== Cavia porcellus CDC5L, Uncharacterized protein [H0UV42] ==

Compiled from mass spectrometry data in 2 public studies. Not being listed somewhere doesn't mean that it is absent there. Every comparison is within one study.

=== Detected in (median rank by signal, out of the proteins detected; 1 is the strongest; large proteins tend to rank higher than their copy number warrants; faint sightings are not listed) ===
- retina: #880 of 6600 (1 study)
- sclera: #1100 of 6100 (1 study)
- choroid: #1400 of 6700 (1 study)

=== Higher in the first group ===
- left ventricle free wall of guinea pig hearts; aortic constriction plus isoproterenol heart failure vs sham control: 1.5-fold (n=4)